ATP synthase subunit beta, mitochondrial (atp-2), Neurospora crassa [P23704]

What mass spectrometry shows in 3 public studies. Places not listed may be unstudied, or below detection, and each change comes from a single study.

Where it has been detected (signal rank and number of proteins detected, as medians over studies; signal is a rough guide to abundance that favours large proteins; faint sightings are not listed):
  conidia: #7 of 3600 (1 study)
  cultured cells: #40 of 3200 (2 studies, 25 to 56)
  mycelium: #50 of 3600 (1 study)